## PI 20:1_20:4

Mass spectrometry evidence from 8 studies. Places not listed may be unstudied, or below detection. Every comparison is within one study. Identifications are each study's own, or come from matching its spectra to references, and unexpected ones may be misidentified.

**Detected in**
* basal ganglia (Mus musculus)  2 studies
* cerebellum (Mus musculus)  2 studies
* cerebral cortex (Mus musculus)  2 studies
* hippocampus (Mus musculus)  2 studies
* hypothalamus (Mus musculus)  2 studies
* medulla (Mus musculus)  2 studies
* midbrain (Mus musculus)  2 studies
* olfactory bulb (Mus musculus)  2 studies
* pons (Mus musculus)  2 studies
* thalamus (Mus musculus)  2 studies
* tongue (Homo sapiens)  1 study
* A549 cells (Homo sapiens)  1 study
* A549 cells (Homo sapiens with Rickettsia parkeri)  1 study
* liver (Mus musculus)  1 study
* liver tumor (Mus musculus)  1 study
* optic tectum (Xenopus laevis)  1 study

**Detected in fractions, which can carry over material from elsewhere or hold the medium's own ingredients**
* skeletal muscle, mitochondria (Mus musculus)  1 study

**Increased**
* adipose tissue of wild-caught male Mozambique tilapia from Loskop Dam; pansteatitis vs healthy, in males: 2.6x (n=9)

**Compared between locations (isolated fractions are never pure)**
* Mus musculus; cerebellum vs cerebral cortex, both 16 weeks old: 1.9x higher (n=16)
* brain regions of 92-week-old wild-type C57BL/6N mice; olfactory bulb vs cerebral cortex: 1.6x higher (n=15)